## HexCer 18:1;O2/21:0;O

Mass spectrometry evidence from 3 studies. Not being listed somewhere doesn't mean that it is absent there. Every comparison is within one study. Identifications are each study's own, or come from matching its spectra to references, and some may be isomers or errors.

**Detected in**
  brain (Mus musculus) — 1 study
  cerebrum (Mus musculus) — 1 study
  spinal cord (Mus musculus) — 1 study

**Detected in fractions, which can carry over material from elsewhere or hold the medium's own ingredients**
  skeletal muscle, mitochondria (Mus musculus) — 1 study

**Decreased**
  sulfatide deficiency vs control, in cerebrum of adult CST fl/fl mice: 1.6x (n=6)
  sulfatide deficiency vs control, both Trem2 knockout, in cerebrum of adult CST fl/fl mice: 1.8x (n=4)